Title: Protein content of non-embryogenic callus of Douglas fir (Pseudotsuga menziesii) (1 to 392 of 3141)

Non-embryogenic callus is an undifferentiated cell mass grown on culture medium. This line arose when somatic embryogenesis was re-initiated from a mature somatic embryo of Douglas fir, but it cannot form embryos. Total protein was extracted and analysed by label-free shotgun proteomics as part of a survey of twelve organs and tissues.

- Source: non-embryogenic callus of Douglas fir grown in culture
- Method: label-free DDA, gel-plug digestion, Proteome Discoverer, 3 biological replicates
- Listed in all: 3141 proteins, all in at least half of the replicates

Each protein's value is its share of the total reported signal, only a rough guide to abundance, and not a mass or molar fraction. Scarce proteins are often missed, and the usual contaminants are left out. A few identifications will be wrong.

PSME_00030113-RA (peroxidase 12): 2.3%; PSME_00054279-RA (pathogenesis-related protein PR-4-like): 1.5%; PSME_00015394-RA (glyceraldehyde-3-phosphate dehydrogenase GAPCP2, chloroplastic): 1.3%; PSME_00023147-RA (beta-D-xylosidase 1-like): 1.3%; PSME_00009938-RA (catalase isozyme 1-like): 1.2%; PSME_00004940-RA (stromal 70 kDa heat shock-related protein, chloroplastic-like): 0.89%; PSME_00047298-RA (aldose 1-epimerase-like): 0.85%; PSME_00002055-RA (pyruvate dehydrogenase E1 component subunit beta-2, mitochondrial): 0.8%.
PSME_00001070-RA (Alcohol dehydrogenase 1): 0.72%; PSME_00011955-RA (enolase 2): 0.66%; PSME_00044050-RA (peptidyl-prolyl cis-trans isomerase): 0.65%; PSME_00005196-RA (catalase isozyme 1-like): 0.64%; PSME_00013040-RA (ATP synthase subunit beta, mitochondrial): 0.63%; PSME_00043969-RA (pectinesterase-like): 0.6%; PSME_00040849-RA (ATP synthase F1 subunit 1 (mitochondrion)): 0.56%; PSME_00025791-RA (triosephosphate isomerase, chloroplastic): 0.51%.
PSME_00037425-RA (transaldolase-like protein): 0.5%; PSME_00038262-RA (peroxidase 12-like): 0.5%; PSME_00019501-RA (mitochondrial outer membrane protein porin of 36 kDa): 0.5%; PSME_00042167-RA (transketolase, chloroplastic): 0.46%; PSME_00005557-RA (cucumber peeling cupredoxin): 0.43%; PSME_00000091-RA (dihydrolipoyl dehydrogenase, mitochondrial-like): 0.41%; PSME_00001072-RA (alcohol dehydrogenase-like): 0.4%; PSME_00037808-RA (mitochondrial outer membrane protein porin of 34 kDa): 0.4%.
PSME_00011075-RA (chaperonin CPN60-2, mitochondrial): 0.39%; PSME_00033903-RA (L-ascorbate peroxidase, cytosolic): 0.39%; PSME_00043603-RA (lipoxygenase homology domain-containing protein 1-like): 0.38%; PSME_00009972-RA (glyceraldehyde-3-phosphate dehydrogenase, cytosolic): 0.37%; PSME_00038261-RA (peroxidase 12): 0.36%; PSME_00039570-RA: 0.36%; PSME_00008710-RA (chaperonin CPN60-like 2, mitochondrial-like): 0.34%; PSME_00056527-RA (enolase): 0.34%.
PSME_00003829-RA: 0.33%; PSME_00047489-RA (elongation factor 1-alpha isoform 1): 0.33%; PSME_00033711-RA (triosephosphate isomerase, chloroplastic): 0.33%; PSME_00039826-RA (probable fructose-bisphosphate aldolase 3, chloroplastic): 0.33%; PSME_00005507-RA (peroxidase 12-like): 0.33%; PSME_00020416-RA (purple acid phosphatase 23): 0.32%; PSME_00052834-RA (malate dehydrogenase, chloroplastic-like isoform X1): 0.31%; PSME_00052572-RA (zerumbone synthase): 0.31%.
PSME_00055207-RA (heat shock cognate 70 kDa protein 2-like): 0.31%; PSME_00012089-RA (phospholipase D alpha 1-like): 0.31%; PSME_00036307-RA (basic 7S globulin-like): 0.3%; PSME_00044294-RA (60S acidic ribosomal protein P0-like): 0.3%; PSME_00017291-RA (formate dehydrogenase, mitochondrial): 0.27%; PSME_00049252-RA (porin family protein): 0.27%; PSME_00037344-RA (17.6 kDa class I heat shock protein-like): 0.26%; PSME_00019895-RA (malate dehydrogenase, mitochondrial-like): 0.26%.
PSME_00017936-RA (dihydrolipoyllysine-residue acetyltransferase component 2 of pyruvate dehydrogenase complex, mitochondrial-like isoform X2): 0.25%; PSME_00003827-RA (3-ketoacyl-CoA thiolase 2, peroxisomal): 0.25%; PSME_00001582-RA (succinyl-CoA ligase): 0.25%; PSME_00010183-RA (Triosephosphate isomerase isoform 1): 0.24%; PSME_00002058-RA (UTP--glucose-1-phosphate uridylyltransferase-like): 0.24%; PSME_00016232-RA (endoglucanase 23-like): 0.24%; PSME_00043108-RA (eukaryotic translation elongation factor, putative): 0.23%; PSME_00010184-RA (triosphosphate isomerase-like protein): 0.23%.
PSME_00018397-RA (putative metallophosphatase family protein): 0.23%; PSME_00056717-RA (fasciclin-like arabinogalactan protein 8): 0.23%; PSME_00027607-RA (tubulin beta-1 chain): 0.23%; PSME_00003087-RA: 0.23%; PSME_00042401-RA (phosphoglycerate kinase, chloroplastic): 0.23%; PSME_00017098-RA (nucleoside diphosphate kinase 1): 0.22%; PSME_00010853-RA (CO(2)-response secreted protease): 0.22%; PSME_00025306-RA (probable calcium-binding protein CML49): 0.22%.
PSME_00021389-RA (mitochondrial phosphate carrier protein 3, mitochondrial): 0.22%; PSME_00050271-RA (pyruvate kinase, cytosolic isozyme): 0.22%; PSME_00054687-RA (guanine nucleotide-binding protein subunit beta-like protein): 0.22%; PSME_00042985-RA (purple acid phosphatase 23 isoform X1): 0.22%; PSME_00006535-RA: 0.22%; PSME_00007414-RA (heat shock 70 kDa protein, mitochondrial): 0.22%; PSME_00000846-RA (D-3-phosphoglycerate dehydrogenase 1, chloroplastic): 0.21%; PSME_00003130-RA (stem-specific protein TSJT1-like): 0.21%.
PSME_00037641-RA (expansin-A4): 0.21%; PSME_00026767-RA (glutamine synthetase cytosolic isozyme 1): 0.21%; PSME_00046745-RA (malate dehydrogenase, mitochondrial-like): 0.21%; PSME_00004511-RA (KH domain-containing protein At4g18375-like isoform X2): 0.21%; PSME_00047882-RA (14-3-3-like protein): 0.21%; PSME_00022272-RA (3-ketoacyl-acyl carrier protein synthase I isoform 1): 0.21%; PSME_00036730-RA (glutamate dehydrogenase 1): 0.21%; PSME_00046026-RA (laccase-7-like): 0.2%.
PSME_00037375-RA (glucan endo-1,3-beta-glucosidase-like): 0.2%; PSME_00023043-RA (monodehydroascorbate reductase): 0.2%; PSME_00008265-RA (alpha carbonic anhydrase 7-like): 0.19%; PSME_00005755-RA (epidermis-specific secreted glycoprotein EP1): 0.19%; PSME_00018305-RA (probable nucleoredoxin 1): 0.19%; PSME_00000001-RA (Superoxide dismutase): 0.19%; PSME_00046429-RA (zeamatin-like): 0.19%; PSME_00023023-RA (2,3-bisphosphoglycerate-independent phosphoglycerate mutase): 0.19%.
PSME_00007666-RA (40S ribosomal protein S20-2-like): 0.18%; PSME_00008789-RA (pyruvate kinase, cytosolic isozyme): 0.18%; PSME_00039689-RA (malate dehydrogenase): 0.18%; PSME_00005464-RA (peroxiredoxin-2B-like): 0.18%; PSME_00016462-RA (peroxidase 72-like): 0.18%; PSME_00050706-RA: 0.18%; PSME_00037309-RA (40S ribosomal protein S5): 0.17%; PSME_00002336-RA (L-ascorbate peroxidase 2): 0.17%.
PSME_00021535-RA (aspartate-semialdehyde dehydrogenase): 0.17%; PSME_00053040-RA (60S ribosomal L12-like protein): 0.17%; PSME_00001340-RA (succinate dehydrogenase): 0.17%; PSME_00051002-RA (7-deoxyloganetin glucosyltransferase-like): 0.17%; PSME_00004950-RA (Adenosine kinase 2): 0.17%; PSME_00011261-RA (patellin-3-like): 0.16%; PSME_00048212-RA: 0.16%; PSME_00053283-RA: 0.16%.
PSME_00034312-RA (putative phosphatidylglycerol/phosphatidylinositol transfer protein DDB_G0282179): 0.16%; PSME_00036306-RA (basic 7S globulin 2 precursor small subunit, putative): 0.16%; PSME_00002038-RA (protein disulfide-isomerase): 0.16%; PSME_00005905-RA (serine carboxypeptidase-like protein): 0.16%; PSME_00016643-RA (8-hydroxygeraniol dehydrogenase-like): 0.15%; PSME_00013135-RA (U1 small nuclear ribonucleoprotein A-like): 0.15%; ALDOA (Fructose-bisphosphate aldolase A): 0.15%; PSME_00005810-RA (elongation factor 1-delta-like): 0.15%.
PSME_00039876-RA (early nodulin-like protein 2): 0.15%; PSME_00044321-RA (isoflavone reductase-like protein): 0.15%; PSME_00000537-RA (ruBisCO large subunit-binding protein subunit alpha isoform X1): 0.15%; PSME_00016911-RA (NADP-dependent isocitrate dehydrogenase): 0.15%; PSME_00019022-RA (cysteine synthase): 0.15%; PSME_00002559-RA (heat shock protein 83): 0.15%; PSME_00033899-RA (protein FLX-like 3): 0.15%; PSME_00008017-RA (poly(rC)-binding protein 1 isoform X1): 0.15%.
PSME_00013238-RA (phosphoglucomutase, cytoplasmic 2): 0.15%; PSME_00049840-RA (heat shock protein 90-2-like): 0.14%; PSME_00002345-RA (aspartate aminotransferase, mitochondrial): 0.14%; PSME_00000339-RA (60S ribosomal protein L11-1-like): 0.14%; PSME_00001074-RA (alcohol dehydrogenase 1-like): 0.14%; PSME_00036951-RA (UBP1-associated protein 2A-like): 0.14%; PSME_00021428-RA (putative dihydroxy-acid dehydratase, mitochondrial): 0.14%; PSME_00044639-RA (40S ribosomal protein SA): 0.14%.
PSME_00041230-RA (beta-xylosidase/alpha-L-arabinofuranosidase 2): 0.14%; PSME_00044178-RA (heterogeneous nuclear ribonucleoprotein 1): 0.14%; PSME_00028387-RA (blue copper protein-like): 0.14%; PSME_00010569-RA (proteasome subunit alpha type-3-like): 0.13%; PSME_00051003-RA (heat shock cognate 70 kDa protein 2): 0.13%; PSME_00004177-RA (V-type proton ATPase catalytic subunit A): 0.13%; PSME_00002140-RA (actin): 0.13%; PSME_00013486-RA (ATP synthase subunit gamma, mitochondrial): 0.13%.
PSME_00019500-RA (aspartic proteinase A1-like): 0.13%; PSME_00016870-RA (xylose isomerase-like): 0.13%; PSME_00036731-RA (purple acid phosphatase 4-like): 0.13%; PSME_00004734-RA (polyamine oxidase): 0.13%; PSME_00033093-RA (laccase-12): 0.13%; PSME_00014875-RA (stress responsive A/B barrel domain protein): 0.13%; PSME_00046007-RA (alpha-1,4-glucan-protein synthase): 0.13%; PSME_00025463-RA (peptidyl-prolyl cis-trans isomerase CYP20-2, chloroplastic): 0.13%.
PSME_00026727-RA (peroxidase 36-like): 0.13%; PSME_00049163-RA (glycine-rich RNA-binding protein blt801-like): 0.13%; PSME_00028587-RA (GDP-mannose-3',5'-epimerase): 0.13%; PSME_00011156-RA (peroxisomal fatty acid beta-oxidation multifunctional protein MFP2): 0.13%; PSME_00028642-RA (aspartate aminotransferase, cytoplasmic): 0.13%; PSME_00031581-RA (target of Myb protein 1): 0.13%; PSME_00040085-RA (NADP-dependent D-sorbitol-6-phosphate dehydrogenase): 0.13%; PSME_00037764-RA (peptidyl-prolyl cis-trans isomerase): 0.13%.
PSME_00006791-RA (non-symbiotic hemoglobin, putative): 0.12%; PSME_00000058-RA (chaperonin 60 subunit beta 2, chloroplastic isoform X2): 0.12%; PSME_00009870-RA (aspartate aminotransferase, chloroplastic): 0.12%; PSME_00014373-RA (thiol protease aleurain-like): 0.12%; PSME_00011993-RA (aspartate--tRNA ligase, cytoplasmic): 0.12%; PSME_00003830-RA: 0.12%; PSME_00015054-RA (ATP-dependent zinc metalloprotease FTSH, chloroplastic): 0.12%; PSME_00001652-RA (NADH dehydrogenase): 0.12%.
PSME_00000452-RA (alcohol dehydrogenase class-3): 0.12%; PSME_00034333-RA (leucine aminopeptidase 1-like): 0.12%; PSME_00004273-RA (20 kDa chaperonin, chloroplastic-like): 0.12%; PSME_00037724-RA (malate dehydrogenase, chloroplastic): 0.12%; PSME_00010622-RA (formin-like protein 20): 0.12%; PSME_00010844-RA (mitochondrial-processing peptidase subunit alpha-like): 0.12%; PSME_00005306-RA (aconitate hydratase, cytoplasmic): 0.12%; PSME_00014881-RA (plasma membrane-associated cation-binding protein 1): 0.12%.
PSME_00016809-RA (pyruvate dehydrogenase E1 component subunit alpha, mitochondrial): 0.12%; PSME_00016421-RA (L-ascorbate oxidase): 0.12%; PSME_00036862-RA (thaumatin-like protein 1): 0.12%; PSME_00021883-RA (probable aldo-keto reductase 4): 0.12%; PSME_00027089-RA (dihydrolipoyllysine-residue succinyltransferase component of 2-oxoglutarate dehydrogenase complex 2, mitochondrial-like): 0.12%; PSME_00010812-RA (endoplasmin homolog): 0.12%; PSME_00014646-RA (KH domain-containing protein At4g18375): 0.11%; PSME_00004400-RA (expansin-like A1): 0.11%.
PSME_00005064-RA (protein disulfide isomerase-like 2-3): 0.11%; PSME_00016801-RA (mitochondrial dicarboxylate/tricarboxylate transporter DTC): 0.11%; PSME_00008887-RA (probable mitochondrial-processing peptidase subunit beta): 0.11%; PSME_00014358-RA (beta-fructofuranosidase, insoluble isoenzyme CWINV1 isoform X1): 0.11%; PSME_00027090-RA (dihydrolipoyllysine-residue succinyltransferase component of 2-oxoglutarate dehydrogenase complex 2, mitochondrial): 0.11%; PSME_00016408-RA (heat shock 70 kDa protein 15-like): 0.11%; PSME_00030056-RA (luminal-binding protein 5): 0.11%; PSME_00001751-RA (UBP1-associated protein 2C-like): 0.11%.
PSME_00046146-RA (tryptophan synthase beta chain 1): 0.11%; PSME_00007624-RA (N-terminal nucleophile aminohydrolases (Ntn hydrolases) superfamily protein isoform 1): 0.11%; PSME_00018575-RA (KH domain-containing protein At4g18375): 0.11%; PSME_00000532-RA (ketol-acid reductoisomerase, chloroplastic): 0.11%; PSME_00002216-RA (formin-like protein 5): 0.11%; PSME_00016191-RA (sulfite reductase): 0.11%; PSME_00034975-RA (enhanced disease susceptibility protein): 0.11%; PSME_00046692-RA (LOW QUALITY PROTEIN: putative amidase C869.01): 0.11%.
PSME_00044960-RA (4-hydroxyphenylpyruvate dioxygenase): 0.11%; PSME_00021059-RA (glucose-6-phosphate isomerase 1, chloroplastic): 0.11%; PSME_00047468-RA (probable nucleoredoxin 1): 0.11%; PSME_00010903-RA (luminal-binding protein): 0.11%; PSME_00013765-RA (aldehyde dehydrogenase family 2 member B4, mitochondrial-like): 0.11%; PSME_00022451-RA (adenosylhomocysteinase): 0.11%; PSME_00009009-RA (adenosylhomocysteinase 1-like isoform X1): 0.1%; PSME_00025180-RA (ATP synthase subunit beta vacuolar, putative): 0.1%.
PSME_00010708-RA (glutathione S-transferase F10-like): 0.1%; PSME_00033307-RA (Serine carboxypeptidase-like 35): 0.1%; PSME_00045241-RA: 0.1%; PSME_00037865-RA (endo-1,3): 0.1%; PSME_00005278-RA (Ferritin 4 isoform 1): 0.1%; PSME_00035384-RA (stem-specific protein TSJT1): 0.1%; PSME_00007036-RA (serpin-ZX): 0.1%; PSME_00004931-RA (SGS domain-containing protein isoform 1): 0.1%.
PSME_00023734-RA (T-complex protein 1 subunit delta-like): 0.1%; PSME_00006079-RA (CBS domain-containing protein CBSX3, mitochondrial-like): 0.1%; PSME_00042919-RA (syntaxin-61-like): 0.1%; PSME_00014266-RA (protein disulfide-isomerase like 2-1): 0.1%; PSME_00018456-RA (T-complex protein 1 subunit beta): 0.1%; PSME_00015044-RA (universal stress protein A-like protein): 0.099%; PSME_00014556-RA (elongation factor 1-alpha isoform 1): 0.099%; PSME_00031401-RA (probable quinone oxidoreductase): 0.099%.
PSME_00001068-RA (fumarylacetoacetase-like): 0.099%; PSME_00016025-RA (peroxidase 12): 0.099%; PSME_00039064-RA (proteasome subunit beta type-7-A): 0.098%; PSME_00020297-RA (acid phosphatase, putative): 0.097%; PSME_00010289-RA (succinate dehydrogenase): 0.097%; PSME_00000125-RA (monocopper oxidase-like protein SKU5): 0.097%; PSME_00000350-RA (beta-fructofuranosidase 1-like): 0.096%; PSME_00031420-RA (protein BONZAI 1-like): 0.096%.
PSME_00023357-RA (2-hydroxyacyl-CoA lyase): 0.096%; PSME_00005308-RA (histone deacetylase HDT2-like): 0.095%; PSME_00023409-RA (argininosuccinate synthase, chloroplastic-like): 0.095%; PSME_00047208-RA (glycine-rich RNA-binding protein 3, mitochondrial): 0.095%; PSME_00047416-RA: 0.094%; PSME_00016824-RA (putative heterogeneous nuclear ribonucleoprotein A1-like 3): 0.094%; PSME_00050927-RA (pathogenesis-related protein bet V I family protein): 0.094%; PSME_00036395-RA (NADP-dependent glyceraldehyde-3-phosphate dehydrogenase-like): 0.092%.
PSME_00035611-RA (phosphoglucomutase, putative): 0.091%; PSME_00044328-RA (14-3-3-like protein): 0.091%; PSME_00002692-RA (L-ascorbate oxidase homolog): 0.09%; PSME_00023768-RA: 0.09%; PSME_00026274-RA (formate dehydrogenase, mitochondrial): 0.09%; PSME_00032906-RA (20 kDa chaperonin, chloroplastic): 0.09%; PSME_00003232-RA (isoflavone reductase-like protein): 0.09%; PSME_00054428-RA (proteasome subunit alpha type-1-B): 0.09%.
PSME_00004229-RA (ferredoxin-dependent glutamate synthase 1, chloroplastic/mitochondrial-like): 0.09%; PSME_00040532-RA (IAP-like protein 1 isoform 5): 0.09%; PSME_00028491-RA (probable alpha-glucosidase Os06g0675700 isoform X1): 0.09%; PSME_00000728-RA (Proteasome subunit beta type-6): 0.089%; PSME_00019345-RA (LOW QUALITY PROTEIN: aconitate hydratase, cytoplasmic): 0.089%; PSME_00051304-RA (actin-7-like isoform X1): 0.089%; PSME_00037655-RA (GTP-binding nuclear protein Ran-A1): 0.088%; PSME_00031570-RA (MLP-like protein 423): 0.088%.
PSME_00022496-RA (alcohol dehydrogenase-like): 0.087%; PSME_00052764-RA (histone H2AX): 0.087%; PSME_00003773-RA (malate synthase, glyoxysomal): 0.087%; PSME_00005939-RA (calnexin homolog): 0.087%; PSME_00001930-RA (alanine aminotransferase 2): 0.086%; PSME_00030803-RA (nucleosome assembly protein 1): 0.086%; PSME_00053443-RA (2-Cys peroxiredoxin BAS1, chloroplastic): 0.086%; PSME_00047423-RA (auxin-repressed 12.5 kDa protein-like): 0.086%.
PSME_00016171-RA (probable RNA-binding protein 46): 0.086%; PSME_00037374-RA (glucan endo-1,3-beta-glucosidase-like): 0.085%; PSME_00000594-RA (putative 4-hydroxy-4-methyl-2-oxoglutarate aldolase 2): 0.085%; PSME_00032897-RA (aldose 1-epimerase-like): 0.085%; PSME_00005638-RA (aspartic proteinase nepenthesin-1-like): 0.084%; PSME_00004272-RA (20 kDa chaperonin, chloroplastic): 0.084%; PSME_00024031-RA (UF642 l-GalL-responsive protein 1): 0.084%; PSME_00005297-RA (probable inactive purple acid phosphatase 2): 0.083%.
PSME_00008578-RA (aldose reductase): 0.082%; PSME_00054411-RA (proteasome subunit alpha type-4): 0.082%; PSME_00002484-RA (pyrophosphate-dependent phosphofructokinase alpha subunit family protein): 0.081%; PSME_00020559-RA (40S ribosomal protein S27-2): 0.081%; PSME_00025749-RA (proliferation-associated protein 2G4 isoform X1): 0.081%; PSME_00031579-RA (LOW QUALITY PROTEIN: probable glutamate carboxypeptidase 2): 0.08%; PSME_00018232-RA (proteasome subunit alpha type-7): 0.08%; PSME_00015545-RA (elongation factor Tu, mitochondrial-like isoform X1): 0.08%.
PSME_00008890-RA (asparagine synthetase): 0.079%; PSME_00001540-RA (adenylosuccinate synthetase, chloroplastic-like): 0.079%; PSME_00009560-RA (probable fructokinase-6, chloroplastic): 0.079%; PSME_00033636-RA (60S ribosomal protein L18a): 0.079%; PSME_00013967-RA (aspartic proteinase-like protein 2 isoform X1): 0.079%; PSME_00035279-RA (bifunctional L-3-cyanoalanine synthase/cysteine synthase 2, mitochondrial isoform X1): 0.078%; PSME_00005336-RA (dynamin-2A-like): 0.078%; PSME_00011989-RA (histone deacetylase HDT2-like): 0.078%.
PSME_00011241-RA (polyadenylate-binding protein RBP45-like isoform X1): 0.078%; PSME_00005303-RA (heat shock protein 90-1): 0.077%; PSME_00018830-RA (L-ascorbate oxidase homolog): 0.077%; PSME_00001196-RA (proteasome subunit beta type-5): 0.077%; PSME_00004353-RA (ATP-dependent 6-phosphofructokinase 5, chloroplastic-like isoform X1): 0.076%; PSME_00002552-RA (universal stress protein A-like protein): 0.076%; PSME_00037696-RA (Dihydrolipoamide acetyltransferase component of pyruvate dehydrogenase isoform 3): 0.076%; PSME_00002733-RA (linoleate 9S-lipoxygenase 6-like): 0.076%.
PSME_00001455-RA (Glucose-6-phosphate isomerase isoform 1): 0.076%; PSME_00017374-RA (glucan endo-1,3-beta-glucosidase-like): 0.075%; PSME_00047236-RA (probable phosphoglucomutase-2 isoform X3): 0.075%; PSME_00005683-RA (calreticulin-like): 0.075%; PSME_00036125-RA (elongation factor 1-delta-like): 0.073%; PSME_00005757-RA (3-ketoacyl-CoA reductase 1 isoform 1): 0.073%; PSME_00013000-RA (40S ribosomal protein S12-like): 0.073%; PSME_00001293-RA (protein FLX-like 2): 0.073%.
PSME_00015897-RA (60S ribosomal protein L23): 0.073%; PSME_00025843-RA (syntaxin-22-like): 0.073%; PSME_00021429-RA (dihydroxy-acid dehydratase, chloroplastic): 0.073%; PSME_00033089-RA (aldose 1-epimerase-like): 0.073%; PSME_00037307-RA (ornithine aminotransferase, mitochondrial-like): 0.072%; PSME_00012821-RA (Uncharacterized protein isoform 3): 0.072%; PSME_00016027-RA (peroxidase 12): 0.071%; PSME_00000923-RA (biotin carboxylase 1, chloroplastic): 0.071%.
PSME_00001765-RA (guanosine nucleotide diphosphate dissociation inhibitor 2): 0.071%; PSME_00000788-RA: 0.071%; PSME_00050407-RA (ribulose bisphosphate carboxylase small chain, chloroplastic-like): 0.071%; PSME_00011032-RA (gamma aminobutyrate transaminase 3, chloroplastic): 0.071%; PSME_00036946-RA (KH domain-containing protein At4g18375-like): 0.071%; PSME_00031639-RA (zinc finger CCCH domain-containing protein 14-like): 0.071%; PSME_00007892-RA (3-hydroxyisobutyryl-CoA hydrolase-like protein 3, mitochondrial): 0.07%; PSME_00022293-RA: 0.07%.
PSME_00009571-RA (alpha-L-arabinofuranosidase 1): 0.07%; PSME_00055738-RA (pathogenesis-related protein 5-like): 0.07%; PSME_00015004-RA: 0.07%; PSME_00015352-RA (proteasome subunit alpha): 0.07%; PSME_00001895-RA (protein notum homolog isoform X1): 0.069%; PSME_00004528-RA (cytochrome c1-2, heme protein, mitochondrial): 0.069%; PSME_00040253-RA: 0.069%; PSME_00042042-RA (plastid lipid-associated protein 3, chloroplastic-like): 0.069%.
PSME_00036537-RA (probable ribose-5-phosphate isomerase 3, chloroplastic): 0.069%; PSME_00006428-RA (universal stress protein A-like protein isoform X2): 0.068%; PSME_00011076-RA (proteasome subunit alpha type-6): 0.068%; PSME_00019526-RA (selenium-binding protein 1): 0.068%; PSME_00045849-RA (probable aldo-keto reductase 2): 0.068%; PSME_00007668-RA (S-formylglutathione hydrolase): 0.068%; PSME_00043453-RA (nuclear transport factor 2): 0.068%; PSME_00010968-RA (T-complex protein 1 subunit gamma): 0.068%.
PSME_00004251-RA (glycoside hydrolase family 18 protein): 0.068%; PSME_00025967-RA (calreticulin-like): 0.067%; PSME_00016811-RA (pyruvate dehydrogenase E1 component subunit alpha, mitochondrial-like): 0.067%; PSME_00024379-RA (GEM-like protein 5): 0.067%; PSME_00006195-RA (26S proteasome non-ATPase regulatory subunit 12 homolog A isoform X1): 0.067%; PSME_00009546-RA (probable 1-deoxy-D-xylulose-5-phosphate synthase 2, chloroplastic): 0.067%; PSME_00003492-RA (polyadenylate-binding protein 2): 0.067%; PSME_00025250-RA (lysM and putative peptidoglycan-binding domain-containing protein 2-like isoform X2): 0.067%.
PSME_00006679-RA (alcohol dehydrogenase class-3-like): 0.067%; PSME_00009233-RA (superoxide dismutase): 0.067%; PSME_00020277-RA (ATP synthase subunit O, mitochondrial-like): 0.066%; PSME_00008711-RA (proteasome subunit alpha type-2-B): 0.066%; PSME_00003660-RA (tubulin beta chain): 0.064%; PSME_00055015-RA (6-phosphogluconate dehydrogenase, decarboxylating 1, chloroplastic-like isoform X3): 0.064%; PSME_00031568-RA (quinone oxidoreductase PIG3): 0.064%; PSME_00017647-RA (cysteine synthase, chloroplastic/chromoplastic-like isoform X1): 0.064%.
PSME_00018861-RA (T-complex protein 1 subunit theta-like): 0.064%; PSME_00047906-RA (ferredoxin--NADP reductase, putative): 0.063%; PSME_00009413-RA (ran-binding protein 1 homolog b): 0.063%; PSME_00024453-RA (linoleate 13S-lipoxygenase 2-1, chloroplastic-like, partial): 0.062%; PSME_00050044-RA (thioredoxin H4-1): 0.062%; PSME_00038357-RA (peroxidase 55-like): 0.062%; PSME_00022417-RA (protein FLX-like 1): 0.062%; PSME_00041121-RA (bifunctional aspartokinase/homoserine dehydrogenase 1, chloroplastic-like): 0.062%.
PSME_00028715-RA (prohibitin-1, mitochondrial): 0.062%; PSME_00005056-RA (CO(2)-response secreted protease): 0.062%; PSME_00042629-RA (LOW QUALITY PROTEIN: probable nucleoredoxin 1): 0.062%; PSME_00013579-RA (DEAD-box ATP-dependent RNA helicase 56): 0.062%; PSME_00020262-RA (histone H3.2): 0.062%; PSME_00039171-RA (haloacid dehalogenase-like hydrolase domain-containing protein 3): 0.062%; PSME_00011197-RA (ras GTPase-activating protein-binding protein 1-like): 0.062%; PSME_00006612-RA (polypyrimidine tract-binding protein homolog 3-like isoform X1): 0.061%.
PSME_00007202-RA (protein BONZAI 3): 0.061%; PSME_00024224-RA (2-methylene-furan-3-one reductase-like): 0.061%; PSME_00050084-RA (60S ribosomal protein L9): 0.061%; PSME_00034789-RA: 0.061%; PSME_00022650-RA (26S protease regulatory subunit 6B homolog): 0.061%; PSME_00005544-RA (TCP-1/cpn60 chaperonin family protein): 0.061%; PSME_00048528-RA (probable inactive purple acid phosphatase 29-like isoform X1): 0.061%; PSME_00000801-RA (cyclophilin, putative): 0.06%.
PSME_00019291-RA (3-isopropylmalate dehydratase, small subunit): 0.06%; PSME_00005505-RA (nitrile-specifier protein 5): 0.06%; PSME_00005065-RA (protein disulfide isomerase-like 2-3): 0.06%; PSME_00016793-RA (T-complex protein 1 subunit alpha): 0.06%; PSME_00001342-RA (beta-galactosidase 8): 0.059%; PSME_00031168-RA (T-complex protein 1 subunit epsilon-like): 0.059%; PSME_00020981-RA (fumarate hydratase 1, mitochondrial): 0.059%; PSME_00017878-RA (KH domain-containing protein At5g56140 isoform X1): 0.058%.
PSME_00051045-RA (aspartate aminotransferase, chloroplastic isoform X1): 0.058%; PSME_00049067-RA (2-methylene-furan-3-one reductase-like): 0.058%; PSME_00017732-RA (coatomer subunit gamma-2): 0.058%; PSME_00047708-RA (universal stress protein A-like protein): 0.057%; PSME_00021228-RA (anthocyanidin reductase): 0.057%; PSME_00014829-RA (isocitrate dehydrogenase): 0.057%; PSME_00045008-RA (2-methylene-furan-3-one reductase-like): 0.056%; PSME_00013240-RA (NADP-dependent malic enzyme): 0.056%.
PSME_00010234-RA (citrate synthase, mitochondrial): 0.056%; PSME_00014828-RA (isocitrate dehydrogenase): 0.056%; PSME_00050958-RA (acetylornithine aminotransferase, mitochondrial-like): 0.055%; PSME_00000075-RA (alpha-mannosidase-like): 0.055%; PSME_00021737-RA (Mercaptopyruvate sulfurtransferase 1 isoform 3): 0.055%; PSME_00000112-RA (oligouridylate-binding protein 1-like isoform X2): 0.055%; PSME_00016340-RA (alpha-mannosidase 2x): 0.055%; PSME_00005876-RA (protein transport protein SEC31 homolog B): 0.055%.

Several class III peroxidases (peroxidase 12 and its close relatives), two catalase forms and a PR-4-like pathogenesis-related protein rank high, which points to a strong oxidative and defence-related programme in this callus. Much of the rest of the list is glycolytic and mitochondrial enzymes and chaperones. The proteins annotated as chloroplastic are expected, since non-green tissue still contains plastids. All material derives from a single somatic embryo, so the replicates come from one genotype.